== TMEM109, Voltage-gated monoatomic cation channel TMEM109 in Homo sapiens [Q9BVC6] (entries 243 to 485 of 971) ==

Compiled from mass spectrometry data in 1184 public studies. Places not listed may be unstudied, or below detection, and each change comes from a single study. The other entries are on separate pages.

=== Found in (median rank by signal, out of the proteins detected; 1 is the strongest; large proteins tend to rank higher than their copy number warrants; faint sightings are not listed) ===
- ovarian tumor	#1200 of 7300 (3 studies, 350 to 2100)
- colon submucosa/wall	#770 of 3000 (1 study)
- decidua	#620 of 1900 (1 study)
- RPE1 cells	#960 of 4600 (3 studies, 500 to 1700)
- hepatic progenitor cells	#830 of 3400 (1 study)
- 1BR3-hTERT cells	#1200 of 7400 (1 study)
- pancreatic neuroendocrine neoplasm	#1200 of 7000 (1 study)
- 92-1 cells	#780 of 2900 (1 study)
- SQ20B cells	#810 of 3200 (1 study)
- B cells	#950 of 4400 (2 studies, 400 to 1500)
- adipose tissue mast cells	#780 of 3000 (1 study)
- metastatic pancreatic ductal adenocarcinoma tumor	#1200 of 7000 (1 study)
- pancreatic islets	#990 of 4700 (3 studies, 360 to 1100)
- kidney endothelial cells	#1300 of 8500 (1 study)
- placental villi	#820 of 3200 (1 study)
- RCC4 cells	#1200 of 6300 (1 study)
- CD4+ CAR-T cells	#1000 of 5100 (1 study)
- 293T cells (Homo sapiens with Severe acute respiratory syndrome coronavirus 2)	#1300 of 7600 (1 study)
- primary hepatocytes	#1100 of 5400 (2 studies, 1000 to 1100)
- SET-2 cells	#1100 of 5900 (1 study)
- pancreatic cancer cells	#1200 of 6300 (3 studies, 810 to 1500)
- A673 cells	#1100 of 5900 (2 studies, 900 to 1400)
- SNU-423 cells	#1200 of 6600 (1 study)
- CD8+ T cell clones	#790 of 2800 (1 study)
- OMM2.3 cells	#850 of 3300 (1 study)
- microglia	#1300 of 7200 (1 study)
- nasal epithelium ALI culture (Homo sapiens with Severe acute respiratory syndrome coronavirus 2)	#980 of 4300 (1 study)
- PLB-985 cells	#1200 of 5900 (1 study)
- pelvis	#1100 of 5400 (1 study)
- high-grade glioma	#1000 of 4600 (1 study)
- RS4;11 cells	#1100 of 5800 (1 study)
- aortic valve	#930 of 3800 (1 study)
- conventional CD4+ T cells	#820 of 3000 (1 study)
- naive B cells	#860 of 3300 (2 studies, 330 to 1400)
- interventricular septum	#1100 of 5400 (1 study)
- fibroblastic foci	#780 of 2700 (1 study)
- OE33 cells	#1100 of 5500 (1 study)
- vertebra bone marrow	#1100 of 5400 (1 study)
- oral squamous cell carcinoma tissue	#630 of 1700 (1 study)
- HEK293T cells	#1100 of 5600 (34 studies, middle half 890 to 1600)
- lung endothelial cells	#1400 of 8500 (1 study)
- liver endothelial cells	#1400 of 8400 (1 study)
- type 1 skeletal muscle fibers	#660 of 1900 (1 study)
- neutrophils	#960 of 3900 (2 studies, 840 to 1100)
- brain endothelial cells	#1400 of 8500 (1 study)
- aortic endothelial cells	#1200 of 6100 (2 studies, 930 to 1500)
- placental villi (Homo sapiens with Zika virus)	#870 of 3200 (1 study)
- glioma stem cells	#1400 of 8500 (2 studies)
- cardiac endothelial cells	#1400 of 8400 (1 study)
- HFF-1 cells (Homo sapiens with Human betaherpesvirus 5)	#1100 of 5100 (1 study)
- frontal cortex	#1000 of 4100 (3 studies, 980 to 2200)
- pancreatic stellate cells	#1000 of 4200 (1 study)
- LS180 cells	#1600 of 11000 (1 study)
- KG-1 cells	#1200 of 6000 (1 study)
- pancreas	#940 of 3600 (6 studies, 320 to 1300)
- PL-21 cells	#1200 of 5700 (1 study)
- NCI-H1975 cells	#1200 of 5500 (2 studies, 260 to 2100)
- Huh7 xenograft tumor (Homo sapiens with Mus musculus)	#1000 of 4400 (1 study)
- jejunal mucosa	#1300 of 6400 (1 study)
- SUM159PT cells	#1200 of 5500 (5 studies, 640 to 3300)
- platelets	#940 of 3500 (5 studies, 110 to 1200)
- liver spheroids	#970 of 3700 (2 studies, 880 to 1100)
- nasal epithelium ALI culture	#1000 of 4300 (1 study)
- MDA-MB-415 cells	#1000 of 4000 (1 study)
- LGG275 astrocytoma cells	#1200 of 5300 (1 study)
- SCC-25 cells	#910 of 3300 (1 study)
- COR-L24 cells	#1500 of 8500 (1 study)
- bone marrow mesenchymal stem cells	#1000 of 4000 (3 studies, 220 to 2500)
- HSC-6 cells	#920 of 3200 (1 study)
- RPTEC/TERT1 cells	#1000 of 4000 (1 study)
- MCF-7 cells	#1200 of 5300 (24 studies, middle half 730 to 2200)
- MM.1S cells	#1200 of 5600 (8 studies, middle half 440 to 2100)
- EBC-1 cells	#1100 of 5000 (2 studies, 980 to 1300)
- HMC3 cells	#1500 of 8100 (2 studies, 380 to 2600)
- HT-29 cells	#1400 of 7500 (5 studies, 370 to 2500)
- MIA PaCa-2 cells	#1200 of 5200 (10 studies, middle half 840 to 1300)
- MCF7 and T47D cells	#1400 of 7400 (1 study)
- THP-1 macrophages	#1200 of 4900 (7 studies, 850 to 1800)
- H4 cells	#1200 of 5100 (1 study)
- intrahepatic cholangiocarcinoma cell lines	#860 of 2700 (1 study)
- mammary xenograft tumor (Homo sapiens with Mus musculus)	#1500 of 8100 (1 study)
- cytotrophoblast progenitor cells	#900 of 2900 (1 study)
- hepatocytes	#1000 of 3800 (6 studies, 860 to 1200)
- HPNE cells	#1200 of 4900 (1 study)
- blood outgrowth endothelial cells	#1500 of 8300 (1 study)
- tumor	#1300 of 6200 (1 study)
- brain	#1000 of 3800 (3 studies, 610 to 3200)
- iPSC-derived midbrain progenitor cells	#1400 of 6700 (1 study)
- DU145 cells	#1300 of 6200 (2 studies, 380 to 2300)
- gastric tumor tissue	#660 of 1500 (1 study)
- EGI-1 cells	#1300 of 5800 (1 study)
- pericytes (Homo sapiens with Human immunodeficiency virus 1 with Severe acute respiratory syndrome coronavirus 2)	#1400 of 6500 (1 study)
- HaCaT cells	#1300 of 5800 (5 studies, 670 to 3800)
- 293T cells	#1300 of 5400 (2 studies, 1200 to 1300)
- anterior lens capsule	#1300 of 5500 (1 study)
- UT-7 cells	#1300 of 5900 (1 study)
- pericytes (Homo sapiens with Severe acute respiratory syndrome coronavirus 2)	#1400 of 6500 (1 study)
- A549-ACE2 cells (Homo sapiens with Severe acute respiratory syndrome-related coronavirus)	#1300 of 5700 (1 study)
- A1847 cells	#1100 of 4400 (1 study)
- skin	#1000 of 3400 (9 studies, middle half 490 to 1200)
- skeletal muscle myotubes	#1000 of 3600 (1 study)
- HEK293T cells (Homo sapiens with Human immunodeficiency virus 2)	#490 of 820 (1 study)
- mature monocyte-derived dendritic cells	#1100 of 3800 (1 study)
- T-REx-293 cells	#1500 of 7100 (2 studies, 980 to 1900)
- HMEC-1 cells	#1000 of 3300 (1 study)
- patient-derived glioblastoma cells	#1100 of 4100 (1 study)
- N/TERT-1 keratinocytes	#1400 of 6900 (1 study)
- embryo	#600 of 1200 (1 study)
- OCI-AML5 cells	#1300 of 5900 (1 study)
- A549 cells	#1400 of 6300 (26 studies, middle half 920 to 2000)
- ascending colon	#840 of 2300 (1 study)
- iPSC-derived cardiomyocytes	#1400 of 6000 (5 studies, 740 to 1900)
- mature monocyte-derived dendritic cells (Homo sapiens with human herpesvirus 2)	#1100 of 3800 (1 study)
- monocytes	#970 of 3000 (3 studies, 680 to 1300)
- HSMM-C3 cells	#1100 of 4100 (1 study)
- CHLA-266 cells	#930 of 2700 (1 study)
- heart left ventricle	#1300 of 5500 (3 studies, 1000 to 2300)
- SeAx cells	#1100 of 3500 (1 study)
- MDA-MB-231 cells	#1200 of 4900 (29 studies, middle half 830 to 2100)
- H1299 cells	#1500 of 7300 (3 studies, 1100 to 4200)
- monocyte-derived mature dendritic cells (Homo sapiens with Human alphaherpesvirus 2)	#1100 of 3900 (1 study)
- SK-MEL-28 cells	#1500 of 7000 (2 studies, 1200 to 1900)
- Huh7 cells (Homo sapiens with Severe acute respiratory syndrome coronavirus 2)	#1400 of 5900 (2 studies, 550 to 2200)
- induced regulatory T cells	#1100 of 3500 (1 study)
- podocytes	#940 of 2700 (2 studies, 830 to 1000)
- cancer-associated fibroblasts	#1500 of 6700 (2 studies, 850 to 2100)
- SUP-T1 cells	#950 of 2700 (2 studies, 570 to 1300)
- H1944 cells	#950 of 2700 (1 study)
- mammary gland	#570 of 950 (1 study)
- blood platelets	#930 of 2600 (2 studies, 760 to 1100)
- differentiated neural progenitor cells	#1400 of 5900 (1 study)
- SW480 cells	#1600 of 6900 (7 studies, 250 to 3600)
- THP-1 cells	#1400 of 5500 (14 studies, middle half 880 to 1600)
- peripheral blood leukemia cells	#1400 of 5600 (3 studies, 1200 to 1500)
- bladder cancer cell lines	#1300 of 4900 (1 study)
- giant cell tumor of bone cells	#1600 of 7000 (1 study)
- mesangial cells	#1600 of 6800 (1 study)
- muscle-tendon tissue	#1000 of 3000 (1 study)
- KYSE-270 cells	#1700 of 8300 (1 study)
- SGBS preadipocytes	#970 of 2600 (1 study)
- dentate gyrus	#1300 of 4900 (1 study)
- HepaRG cells	#870 of 2000 (3 studies, 670 to 1300)
- peripheral blood AML blasts	#1400 of 5500 (1 study)
- Caki-1 cells	#800 of 1700 (2 studies, 720 to 880)
- maternal-fetal contact region	#680 of 1200 (1 study)
- OECM-1 cells	#1600 of 6700 (1 study)
- glomerulus	#840 of 1900 (3 studies, 160 to 1100)
- Purkinje cells	#1100 of 3400 (1 study)
- tumor-associated macrophages	#1300 of 4700 (2 studies, 1000 to 1600)
- A549 cells (Homo sapiens with Severe acute respiratory syndrome coronavirus 2)	#1500 of 5500 (2 studies, 880 to 2000)
- granulosa cells	#1300 of 4600 (2 studies, 800 to 1800)
- monocyte-derived mature dendritic cells	#1200 of 3900 (1 study)
- JSQ-3 cells	#1100 of 3300 (1 study)
- Huh7 cells (Homo sapiens with SARS coronavirus)	#1600 of 6500 (1 study)
- proximal tubular epithelial cells	#1600 of 6400 (1 study)
- SKM-1 cells	#1500 of 6000 (1 study)
- iPSC-derived cardiac cells	#1600 of 6800 (1 study)
- kidney	#1100 of 3000 (5 studies, 370 to 2000)
- Calu-3 cells (Homo sapiens with Severe acute respiratory syndrome coronavirus 2)	#1700 of 7400 (3 studies, 830 to 3300)
- stem cell-derived cardiomyocyte aggregates	#1300 of 4000 (1 study)
- liver	#1400 of 4700 (20 studies, middle half 1100 to 1700)
- UPMD2 cells	#1100 of 3200 (1 study)
- SK-N-BE(2) cells	#1600 of 6600 (2 studies, 520 to 2700)
- B-ALL cells	#860 of 1800 (1 study)
- MO3.13 cells	#840 of 1700 (1 study)
- TT cells	#1800 of 8100 (1 study)
- CuFi-5 cells	#1200 of 3700 (1 study)
- OV81.2 cells	#1700 of 7200 (1 study)
- NB4 cells	#1400 of 4900 (2 studies, 1300 to 1600)
- THP-1 cells (Homo sapiens with Semliki Forest virus)	#1400 of 4900 (1 study)
- nasal mucosa	#1300 of 4000 (1 study)
- thyroid	#930 of 2100 (2 studies, 830 to 1000)
- hepatocyte spheroids	#1200 of 3400 (2 studies, 760 to 1700)
- tumor pericytes	#1500 of 5600 (1 study)
- BT40 cells	#1400 of 4600 (1 study)
- RKO cells	#1600 of 6100 (6 studies, 1000 to 2100)
- keratinocytes	#1300 of 4000 (5 studies, 480 to 2400)
- EOL-1 cells	#1600 of 5900 (1 study)
- KMS-34 cells	#1400 of 4700 (1 study)
- pancreatic β-like cell spheroids	#1000 of 2400 (1 study)
- HAP1 cells	#1800 of 7100 (9 studies, middle half 560 to 3200)
- intracellular in epithelial cells (Pseudomonas aeruginosa with Homo sapiens)	#1400 of 4200 (1 study)
- Mono-Mac-6 cells	#1600 of 6000 (1 study)
- enteroids	#1700 of 6300 (1 study)
- alveoli	#790 of 1400 (1 study)
- WI-38 cells	#1100 of 2500 (1 study)
- LP-1 cells	#1900 of 8100 (1 study)
- Ramos cells	#1600 of 5400 (4 studies, 700 to 2600)
- bone marrow mesenchymal progenitor cells	#1300 of 3500 (1 study)
- HEL92.1.7 cells	#1600 of 5800 (1 study)
- SD-1 cells	#1600 of 5700 (1 study)
- bile	#960 of 2000 (2 studies, 710 to 1200)
- K562 cells	#1700 of 6100 (17 studies, middle half 1200 to 2300)
- astrocytes	#1500 of 4800 (2 studies, 580 to 2400)
- hTERT RPE-1 cells	#1900 of 7800 (2 studies, 1600 to 2200)
- A549 cells (Homo sapiens with Influenza A virus)	#1800 of 7100 (4 studies, 1400 to 2200)
- AML cells	#1600 of 5800 (4 studies, 340 to 3100)
- CA1 region of hippocampus	#1600 of 5300 (1 study)
- OPM-2 cells	#2000 of 8100 (1 study)
- H226 cells	#1200 of 3100 (1 study)
- endometrial stromal cells	#780 of 1300 (1 study)
- AGS cells	#1600 of 5300 (3 studies, 1400 to 1700)
- CD34+ bone marrow cells	#1400 of 4100 (1 study)
- BE(2)-C cells	#1900 of 7400 (1 study)
- MKL-1 cells (Homo sapiens with Merkel cell polyomavirus)	#1400 of 3900 (1 study)
- entorhinal cortex	#1500 of 4800 (1 study)
- osteosarcoma cells	#1800 of 7100 (1 study)
- OCI-AML3 cells	#1600 of 5200 (2 studies, 900 to 2300)
- brain organoids (Homo sapiens with Oropouche virus)	#1600 of 5200 (1 study)
- 22Rv1 cells	#1600 of 5200 (7 studies, 130 to 2400)
- SKOV3-IP1 cells	#1800 of 6300 (1 study)
- perirhinal cortex	#1600 of 4900 (1 study)
- iPSC-derived retinal pigment epithelium	#1900 of 7600 (1 study)
- parietal cortex	#1400 of 3700 (1 study)
- hematopoietic stem cells	#1300 of 3500 (1 study)
- hESC-derived organoids	#1900 of 7200 (1 study)
- myoblasts (Homo sapiens with Zika virus)	#1300 of 3300 (1 study)
- organotypic epidermis	#1800 of 6700 (1 study)
- honeycomb cyst airway	#1300 of 3500 (1 study)
- germinal vesicle oocytes	#1700 of 6000 (1 study)
- cultured adipocytes	#1700 of 6000 (1 study)
- uterine fluid	#1100 of 2400 (1 study)
- OCI-AML2 cells	#1600 of 5200 (2 studies, 1300 to 2000)
- low-grade serous ovarian carcinoma cell lines	#1700 of 5500 (1 study)
- U2OS cells	#1600 of 4800 (18 studies, middle half 1100 to 2000)
- Expi293F cells	#1300 of 3400 (1 study)
- RMG-1 cells	#1200 of 2500 (1 study)
- Merkel cell carcinoma xenograft tumor (Homo sapiens with Mus musculus)	#2400 of 11000 (1 study)
- neuroblastoma cells	#1400 of 3800 (1 study)
- H4 neuroglioma cells	#1400 of 3500 (1 study)
- cerebral organoids	#1900 of 6800 (5 studies, 660 to 3500)
- lung	#1300 of 3200 (10 studies, middle half 470 to 1400)
- temporal cortex	#1600 of 4800 (2 studies, 1500 to 1700)
- small airway	#1200 of 2600 (1 study)
- limbal epithelial stem cells	#1500 of 4100 (1 study)
- MM6 cells	#1800 of 5900 (1 study)
- MOLT-16 cells	#1400 of 3400 (1 study)
- osteoblasts	#2000 of 7100 (1 study)
- pancreatic ductal adenocarcinoma xenograft (Homo sapiens with Mus musculus)	#1200 of 2800 (1 study)
- SF188 cells	#1200 of 2800 (1 study)
- colon mucosa	#1500 of 4200 (1 study)
- visceral adipose tissue	#1200 of 2500 (1 study)
- induced pluripotent stem cells	#2100 of 7800 (11 studies, middle half 1500 to 2600)